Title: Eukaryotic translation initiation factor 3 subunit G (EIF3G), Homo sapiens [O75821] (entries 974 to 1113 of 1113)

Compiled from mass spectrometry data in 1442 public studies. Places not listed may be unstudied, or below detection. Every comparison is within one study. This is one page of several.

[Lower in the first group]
  human induced pluripotent stem cells undergoing hepatogenic differentiation; day 12 of HC3X differentiation vs day 0 undifferentiated: 2.2× (n=4)
  human induced pluripotent stem cells undergoing hepatogenic differentiation; day 20 of HC3X differentiation vs day 0 undifferentiated: 2.5× (n=4)
  polysomes isolated from human Huh7 cells; poliovirus (4 h) vs mock: 2.3× (n=3)
  induced hepatocytes differentiated from human iPSCs in culture vs human induced pluripotent stem cells; induced hepatocytes vs iPSCs, both control: 1.8× (n=5)
  human hiPSC-derived Ngn2-induced neurons vs human hiPSCs; Ngn2-induced neurons (18 days) vs hiPSCs: 4.3× (n=2)
  human iPSC-derived NGN2-induced glutamatergic neurons; differentiation time point 10 vs time point 1: 2.4× (n=2)
  H9 human embryonic stem cells differentiating into induced neurons by NGN2 induction; day 2 vs day 0 of neuronal differentiation: 1.5× (n=2)
  H9 human embryonic stem cells differentiating into induced neurons by NGN2 induction; day 4 vs day 0 of neuronal differentiation: 1.7× (n=2)
  H9 human embryonic stem cells differentiating into induced neurons by NGN2 induction; day 6 vs day 0 of neuronal differentiation: 1.9× (n=2)
  H9 human embryonic stem cells differentiating into induced neurons by NGN2 induction; day 8 vs day 0 of neuronal differentiation: 2.5× (n=2); this study has 2 more such comparisons
  human iPSC-derived NGN2-induced glial-free excitatory neurons (igNeurons) differentiated from iPSCs; 9 days of differentiation vs undifferentiated iPSCs: 2.6× (n=3)
  human iPSC-derived NGN2-induced glial-free excitatory neurons (igNeurons) differentiated from iPSCs; day 40 neurons vs undifferentiated iPSCs: 3.8× (n=3)
  human iPSC-derived cells carrying doxycycline-inducible NGN2, cultured feeder-free; day 7 of neuronal induction vs undifferentiated iPSCs: 2.4× (n=3)
  human iPSC-derived cells carrying doxycycline-inducible NGN2, cultured feeder-free; day 14 of neuronal induction vs undifferentiated iPSCs: 3× (n=3)
  decellularized extracellular matrix deposited by iPSC-derived cardiac fibroblasts; pro-fibrotic conditions (no bFGF, higher seeding density) vs control (bFGF): 2.6× (n=3)
  human iPSC-derived cardiomyocytes; day 60 vs day 5 of maturation, wild type: 2.5× (n=3)
  human KOLF2.1J iPSCs differentiated into neurons in culture; day 7 of neuronal differentiation vs undifferentiated iPSCs: 2× (n=5)
  human KOLF2.1J iPSCs differentiated into neurons in culture; day 10 of neuronal differentiation vs undifferentiated iPSCs: 1.8× (n=5)
  human KOLF2.1J iPSCs differentiated into neurons in culture; day 14 of neuronal differentiation vs undifferentiated iPSCs: 1.8× (n=5)
  human KOLF2.1J iPSCs differentiated into neurons in culture; day 21 of neuronal differentiation vs undifferentiated iPSCs: 2.3× (n=5)
  human KOLF2.1J iPSCs differentiated into neurons in culture; day 28 of neuronal differentiation vs undifferentiated iPSCs: 3.5× (n=5)
  human NGN3-inducible iPSC-derived neurons (NGN3m line) differentiated in culture; day 5 vs day 0 of doxycycline-induced NGN3 differentiation: 2.3× (n=3)
  human NGN3-inducible iPSC-derived neurons (NGN3m line) differentiated in culture; day 5 vs day 3 of doxycycline-induced NGN3 differentiation: 2× (n=3)
  human iPSC-derived (KOLF2.1J) neurons differentiated for 21 days; HSV-1 (MOI 0.1, 5 days) vs mock infection: 1.6× (n=3)
  human iPSC-derived (KOLF2.1J) neurons differentiated for 21 days; HSV-1 (MOI 1, 5 days) vs mock infection: 1.5× (n=3)
  human Ff-I01 iPSCs differentiated into hepatocyte-like cells in 2D culture; day 7 of differentiation vs day 0 iPSCs: 2× (n=3)
  human Ff-I01 iPSCs differentiated into hepatocyte-like cells in 2D culture; day 9 of differentiation vs day 0 iPSCs: 1.8× (n=3)
  human Ff-I01 iPSCs differentiated into hepatocyte-like cells in 2D culture; day 11 of differentiation vs day 0 iPSCs: 1.8× (n=3)
  human Ff-I01 iPSCs differentiated into hepatocyte-like cells in 2D culture; day 13 of differentiation vs day 0 iPSCs: 2.1× (n=3); this study has 2 more such comparisons
  human K562 cells with SNORD127 gene inactivated; PMA vs untreated, in SNORD127-inactivated cells: 1.9× (n=3)
  human K562 cells with SNORD98 gene inactivated; PMA vs untreated, in SNORD98-inactivated cells: 1.6× (n=4)
  human LUHMES cells differentiated towards neurons in culture; day 15 of differentiation vs day 0, wild type: 2.3× (n=3)
  human MDA-MB-231 breast cancer cells; palbociclib (7 days) vs DMSO, in serum-containing medium: 1.6× (n=2)
  human MDA-MB-231 breast cancer cells; palbociclib (7 days) vs DMSO, serum-free medium for the last 24 h: 1.3× (n=3)
  human iPSC-derived patterned motor neurons; differentiation time point 10 vs time point 1: 2.7× (n=2)
  3D neural stem cell spheroids derived from human SBAD2 iPSCs by neural induction vs human SBAD2 induced pluripotent stem cells; day 21 neural stem cells vs day 0 iPSCs: 1.6× (n=5)
  formalin-fixed paraffin-embedded pancreas tissue from people; pancreatic ductal adenocarcinoma vs normal: 1.5× (n=9)
  human PaTu-8902 pancreatic cancer cells; 500 nM brequinar (7 days) vs DMSO: 1.4× (n=3)
  human PaTu-8902 pancreatic cancer cells; 5 uM brequinar (7 days) vs DMSO: 1.3× (n=3)
  human ReNcell neural stem cells differentiated into neurons; day 3 vs day 0 of neuronal induction, 2D culture: 1.4× (n=2)
  human ReNcell neural stem cells differentiated into neurons; day 8 vs day 0 of neuronal induction, 2D culture: 1.5× (n=2)
  human ReNcell neural stem cells differentiated into neurons; day 18 vs day 0 of neuronal induction, 2D culture: 1.7× (n=2)
  human ReNcell neural stem cells differentiated into neurons; day 8 vs day 0 of neuronal induction, 3D culture: 1.4× (n=2)
  human ReNcell neural stem cells differentiated into neurons; day 18 vs day 0 of neuronal induction, 3D culture: 2.1× (n=2)
  human SH-SY5Y neuroblastoma cells; differentiated vs undifferentiated, wild type: 1.6× (n=3)
  human SH-SY5Y neuroblastoma cells; retinoic acid in 10% FBS for 6 days vs undifferentiated: 1.6× (n=3)
  full-thickness skin biopsies from leg wounds of healthy older adults; 2 days after wounding vs 1 day after wounding: 1.3× (n=14)
  sonicate fluid from arthroplasty components removed at revision surgery from people; periprosthetic joint infection vs non-infectious arthroplasty failure: 1.5× (n=24)
  human SW620 colorectal adenocarcinoma cells vs human SW480 colorectal adenocarcinoma cells; SW620 vs SW480 cells: 1.3× (n=3)
  undifferentiated human THP-1 monocytic cells; 20 nm ammonium gold nanoparticles (15 µg/mL, 24 h) vs untreated: 1.6× (n=3)
  chromatin fraction of human U2OS cells; H2O2 (60 min) vs untreated: 1.9× (n=4)

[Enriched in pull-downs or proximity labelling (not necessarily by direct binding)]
  anti-HA pull-downs of lysate from human BT549 breast cancer cells; HA-Ub-PA probe pull-down vs no-probe control: 2.2× (n=2)
  affinity purifications from human cells expressing SARS-CoV-2 Nsp1; Nsp1 pull-down vs control pull-down: 79× (n=3)
  human cells expressing BirA-FLAG fusion proteins, biotin-labelled proteins; EIF4A2-BirA-FLAG BioID vs empty BirA-FLAG BioID: 10× (n=2)
  human cells expressing BirA-FLAG fusion proteins, biotin-labelled proteins; EIF4A2-BirA-FLAG BioID vs EGFP-BirA-FLAG BioID: 8.4× (n=2)
  co-immunoprecipitates from transfected human cells; IL-23alpha co-IP vs empty vector, both UV-irradiated: 2.7× (n=3)
  streptavidin pull-downs of biotinylated proteins from human cells expressing APEX constructs; APEX-KCNK3 pull-down vs YFP or empty-vector control: quantified only in APEX-KCNK3 (n=3)
  streptavidin pull-downs from human cells expressing miniTurbo-OPTN-GFP; biotin labeling vs no biotin, both after bafilomycin A1 pretreatment: 5.5× (n=4)
  His-tag pull-downs from cultured human cells; His-VAPA pull-down vs His-GFP alone: 5.7× (n=4)
  streptavidin bead pull-downs from lysates of differentiated human KM571 muscle cells; tcDNA phosphorothioate SSO pull-down vs beads alone: quantified only in tcDNA SSO (n=3)
  streptavidin bead pull-downs from lysates of differentiated human KM571 muscle cells; tcDNA TSB-C1 pull-down vs beads alone: quantified only in tcDNA TSB-C1 (n=3)
  streptavidin bead pull-downs from lysates of differentiated human KM571 muscle cells; tcDNA TSB-T3 pull-down vs beads alone: quantified only in tcDNA TSB-T3 (n=3)
  anti-FLAG pull-downs from human DU145 cells; SpCas9-Flag pull-down vs negative control pull-down: 3.7× (n=3)
  chromatin immunoprecipitates from doxycycline-induced human H9-TCF7L1 embryonic stem cells; anti-FLAG (FLAG-TCF7L1) pull-down vs IgG control: quantified only in FLAG-TCF7L1 (n=3)
  immunoprecipitates from DSP-crosslinked human HCT116 cells; anti-Protrudin immunoprecipitation vs no-antibody control: 3.6× (n=3)
  UV-crosslinked human HCT116 cells, RNA-crosslinked proteins released by targeted RNase H digestion; RNase H digestion of 18S rRNA vs no RNase H: 2.3× (n=4)
  poly(A) RNA-bound proteins from mitochondria isolated from 4-thiouridine-labelled human HEK293e cells; UV crosslinked vs non-crosslinked: 2.2× (n=6)
  StrepTactin pull-downs from human HEK293 Flp-In T-REx cells; wild-type FUBI-eS30-StHA pull-down vs HASt-GFP pull-down: quantified only in FUBI-eS30 WT (n=3)
  StrepTactin pull-downs from human HEK293 Flp-In T-REx cells; G73,74A FUBI-eS30-StHA pull-down vs HASt-GFP pull-down: quantified only in G73,74A mutant (n=3)
  StrepTactin pull-downs from human HEK293 Flp-In T-REx cells; G74V FUBI-eS30-StHA pull-down vs HASt-GFP pull-down: quantified only in G74V mutant (n=3)
  anti-Strep pull-downs from human HEK293 Flp-In T-REx cells inducibly expressing SH-tagged bait; SH-SZT2 pull-down (starved) vs SH-GFP pull-down: 9.6× (n=6)
  streptavidin pull-downs of biotinylated proteins from human HEK293 Flp-In T-REx cells expressing FLAG-TurboID constructs; full-length RNPS1-TurboID vs NLS-TurboID control: quantified only in RNPS1 full-length (n=4)
  streptavidin pull-downs of biotinylated proteins from human HEK293 Flp-In T-REx cells expressing FLAG-TurboID constructs; RNPS1 C-terminal deletion-TurboID vs NLS-TurboID control: quantified only in RNPS1 DelC (n=4)
  streptavidin pull-downs of biotinylated proteins from human HEK293 Flp-In T-REx cells expressing FLAG-TurboID constructs; RNPS1 RRM-TurboID vs NLS-TurboID control: quantified only in RNPS1 RRM (n=4)
  streptavidin pull-downs of biotinylated proteins from human Flp-In T-REx HEK293 cells; TurboID-TTC5 pull-down vs untagged cells, both DMSO: 2.4× (n=2)
  pull-downs from human HEK293 cells; MBP-TTC33 pull-down vs empty-vector control: quantified only in MBP-TTC33 (n=2)
  StrepII pull-downs from human HEK293T cells; StrepII-GIGYF2 pull-down vs mock transfection beads: 7× (n=3)
  StrepII pull-downs from human HEK293T cells; StrepII-GIGYF2 pull-down with RNase A vs mock transfection beads: 7.5× (n=3)
  human 293T cells expressing APEX2 alone or APEX2-tagged ER exit site components; APEX2-SEC12 vs APEX2 alone, in parental cells: 2.3× (n=4)
  human 293T cells expressing APEX2 alone or APEX2-tagged ER exit site components; APEX2-SEC13 vs APEX2 alone, in parental cells: 3.2× (n=4)
  human 293T cells expressing APEX2 alone or APEX2-tagged ER exit site components; APEX2-SEC23B vs APEX2 alone, in parental cells: 2.5× (n=4)
  human 293T cells expressing APEX2 alone or APEX2-tagged ER exit site components; APEX2-SEC24A vs APEX2 alone, in parental cells: 2.5× (n=4); this study has 6 more such comparisons
  streptavidin pull-downs of biotinylated proteins from human HEK293T cells; APEX2-HspB2 with equimolar HspB3 vs APEX2-NLS control: 3.3× (n=2)
  anti-HA pull-downs from human HEK293T cells transiently expressing HA-tagged proteins; HA-PRRC2B long pull-down vs HA-mCherry control: 76× (n=4)
  anti-HA pull-downs from human HEK293T cells transiently expressing HA-tagged proteins; HA-PRRC2B short pull-down vs HA-mCherry control: 39× (n=4)
  streptavidin pull-downs of biotinylated proteins from human HEK293T cells; split TurboID tau repeat domain proximity labeling vs mock transfection: quantified only in split TurboID TauRD (n=6)
  anti-FLAG pull-downs from human HEK293T cells expressing dCas9 and a CXCR4-targeting gRNA; MCP-HSF1-VIRF2 pull-down vs unfused MCP pull-down: quantified only in HSF1-VIRF2 (n=4)
  anti-FLAG pull-downs from human HEK293T cells expressing dCas9 and a CXCR4-targeting gRNA; MCP-MLLx3-HSF1 pull-down vs unfused MCP pull-down: quantified only in MLLx3-HSF1 (n=4)
  anti-FLAG pull-downs from human HEK293T cells expressing dCas9 and a CXCR4-targeting gRNA; MCP-HSF1-BEL1 pull-down vs unfused MCP pull-down: quantified only in HSF1-BEL1 (n=4)
  anti-FLAG pull-downs from human HEK293T cells expressing dCas9 and a CXCR4-targeting gRNA; MCP-BEL1-VP16x2 pull-down vs unfused MCP pull-down: quantified only in BEL1-VP16x2 (n=4); this study has 2 more such comparisons
  native mononucleosome chromatin immunoprecipitates from human HEK293T cells; VPS72 antibody IP vs GFP antibody IP: 5.7× (n=2)
  streptavidin pull-downs from human NB4 promyelocytic leukemia cells differentiated with ATRA for 7 days; BirA-KINDLIN3 vs wild type, both with biotin: 3.7× (n=3)
  RIME pull-downs from human OCI-Ly7 lymphoma cells; anti-PCGF6 pull-down vs rabbit IgG, DMSO-treated cells: 2× (n=4)
  RNA-binding protein eRIC pull-downs from cultured patient-derived human osteosarcoma cells; UV crosslinked vs non-crosslinked: 2.8× (n=8)
  StrepTactin pull-downs from in vitro translation reactions in rabbit reticulocyte lysate; TwinStrep-CCT1 pull-down vs mock translation: quantified only in CCT1 bait (n=3)
  anti-TY-1 pull-downs from human RPE1 hTERT TP53-/- BRCA1-/- cells with dox-inducible BRCA1 constructs; BRCA1 lacking exon 11 pull-down vs empty vector pull-down: quantified only in BRCA1 delta11 (n=3)
  anti-HA pull-downs from human SH-SY5Y neuroblastoma cell lysates; HA-Ub-PA probe pull-down vs no-probe control: 2.5× (n=2)
  anti-HA pull-downs of the chromatin fraction from human U2OS SPT6-AID cells; HA-RPB3 pull-down vs untagged control pull-down: 2× (n=3)

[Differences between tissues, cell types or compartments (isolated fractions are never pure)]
  Homo sapiens; embryonal carcinoma cells vs foreskin fibroblasts: 2.5× higher (n=3)
  archival FFPE triple-negative breast cancer tissue, laser-microdissected cellular neighborhoods; immune-enriched vs tumor-enriched cellular neighborhood: 1.6× lower (n=4)
  Homo sapiens CD4+ T cells; nucleus vs cytosol, resting cells: 4.1× lower (n=3)
  Homo sapiens CD4+ T cells; membrane/organelle fraction vs cytosol, resting cells: 3× lower (n=3)
  Homo sapiens HEK293F cells; nuclear fraction vs cytoplasmic fraction: 3.8× lower (n=4)
  extracellular vesicles from conditioned medium of human Jurkat cells; 100,000 g pellet vs 10,000 g pellet: 4.6× lower (n=3)
  Homo sapiens; KURAMOCHI vs OVSAHO cells: 1.8× lower (n=6)
  Homo sapiens; MCF-7 vs HEK293 cells: 1.6× lower (n=3)
  human neural stem cells; nucleus vs whole cell input: 2.8× lower (n=4)
  human neural stem cells; nucleus vs cytosol: 3.3× lower (n=4)
  Homo sapiens; stroma vs tumor epithelium: 1.8× lower (n=15)
  Homo sapiens; RKO cells vs iPSCs: 1.6× higher (n=3)
  human SW480 colorectal cancer cells; large extracellular vesicles vs cell lysate: 2.2× lower (n=3)
  human SW480 colorectal cancer cells; small membrane-bound remnants vs cell lysate: 1.7× lower (n=3)
  human SW620 colorectal cancer cells; large extracellular vesicles vs cell lysate: 2.7× lower (n=3)
  Homo sapiens trophectoderm stem cells; extruded nanovesicles vs whole cell lysate: 3.6× lower (n=5)
  Homo sapiens trophectoderm stem cells; extracellular vesicles vs whole cell lysate: 5× lower (n=6)

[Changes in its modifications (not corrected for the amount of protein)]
  K172 acetylation (O75821): human HAP1 cells; HDAC3 knockout with catalytically inactive HDAC3 vs wild type: 1.4× lower (n=3)
  K274 acetylation (O75821): human HAP1 cells; HDAC3 knockout with catalytically inactive HDAC3 vs wild type: 1.3× lower (n=3)
  S189 phosphorylation (O75821): human HaCaT cells; 10% serum (10 min) vs untreated: 4.1× higher (n=4)
  S189 phosphorylation (O75821): human PANC-1 pancreatic carcinoma cells; vvDD-IL2 vaccinia virus infection vs mock: 3.2× higher (n=4)
  S223 phosphorylation (O75821): human PANC-1 pancreatic carcinoma cells; vvDD-IL2 vaccinia virus infection vs mock: 2.3× higher (n=4)
  S228 phosphorylation (O75821): human PANC-1 pancreatic carcinoma cells; vvDD-IL2 vaccinia virus infection vs mock: 2.3× higher (n=4)
  S264 phosphorylation (O75821): human HCT116 cells; Salmonella infection (30 min) vs uninfected: 1.7× higher (n=3)
  S264 phosphorylation (O75821): human HCT116 cells; Salmonella infection (2 h) vs uninfected: 1.6× higher (n=3)
  S28 phosphorylation (O75821): human PANC-1 pancreatic carcinoma cells; vvDD-IL2 vaccinia virus infection vs mock: 2.4× higher (n=4)
  S42 phosphorylation (O75821): human MCF7 breast cancer cells; long-term oestrogen deprivation (LTED) vs estradiol-supplemented wild type: 3.8× lower (n=3)
  S42 phosphorylation (O75821): human OVCAR5 ovarian cancer cells; cisplatin for 24 h vs untreated, V5 control cells: 1.7× lower (n=4)
  S42 phosphorylation (O75821): human OVCAR5 ovarian cancer cells; cisplatin for 24 h vs untreated, V5-CT45 cells: 1.8× lower (n=4)
  S42 phosphorylation (O75821): differentiated human SGBS adipocytes at day 12 vs human SGBS preadipocytes; differentiated adipocytes (solvent) vs preadipocytes: 2.4× lower (n=4)
  T206 phosphorylation (O75821): human PANC-1 pancreatic carcinoma cells; vvDD-IL2 vaccinia virus infection vs mock: 2× higher (n=4)
  T3 phosphorylation (O75821): human BL-2 Burkitt lymphoma cells; 30 min anti-IgM stimulation vs unstimulated, both with DMSO solvent: 2× higher (n=2)
  T3 phosphorylation (O75821): human PANC-1 pancreatic carcinoma cells; vvDD-IL2 vaccinia virus infection vs mock: 2.8× higher (n=4)
  T38 phosphorylation (O75821): differentiated human SGBS adipocytes at day 12; 2 µM rosiglitazone vs solvent control: 1.5× higher (n=4)
  T38 phosphorylation (O75821): differentiated human SGBS adipocytes at day 12 vs human SGBS preadipocytes; differentiated adipocytes (solvent) vs preadipocytes: 2.4× lower (n=4)
  T38 phosphorylation (O75821): human U251 glioblastoma cells; 10 µM L41 (72 h) vs untreated: 2.4× lower (n=4)
  T41 phosphorylation (O75821): human DLD-1 cells; 10% serum (10 min) vs untreated: 210× lower (n=4)
  T41 phosphorylation (O75821): human ML-1 cells; 10% serum (10 min) vs untreated: 390× lower (n=4)
  T41 phosphorylation (O75821): differentiated human SGBS adipocytes at day 12; 2 µM rosiglitazone vs solvent control: 1.5× higher (n=4)
  T41 phosphorylation (O75821): differentiated human SGBS adipocytes at day 12 vs human SGBS preadipocytes; differentiated adipocytes (solvent) vs preadipocytes: 2.5× lower (n=4)
  T41 phosphorylation (O75821): human U251 glioblastoma cells; 10 µM L41 (72 h) vs untreated: 2.4× lower (n=4)
  T41 phosphorylation (O75821): human U251 glioblastoma cells; 10 µM ALGERNON (72 h) vs untreated: 1.7× lower (n=4)